**I79_017480 (L-lactate dehydrogenase), Cricetulus griseus**

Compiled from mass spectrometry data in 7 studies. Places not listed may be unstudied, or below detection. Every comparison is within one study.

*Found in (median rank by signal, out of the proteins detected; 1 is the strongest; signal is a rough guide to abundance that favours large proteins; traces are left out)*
CHO cells [no. 4 of 1100 (1 study)]
CHO-K1 cells [no. 31 of 3700 (4 studies, 12 to 42)]
CHO-K1GS cells [no. 180 of 4700 (1 study)]

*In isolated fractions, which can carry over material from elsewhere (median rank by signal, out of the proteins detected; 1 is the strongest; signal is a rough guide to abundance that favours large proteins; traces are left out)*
CHO cells, culture medium [no. 13 of 1400 (1 study)]
CHO cells, subcellular fractions pooled [no. 80 of 4600 (1 study)]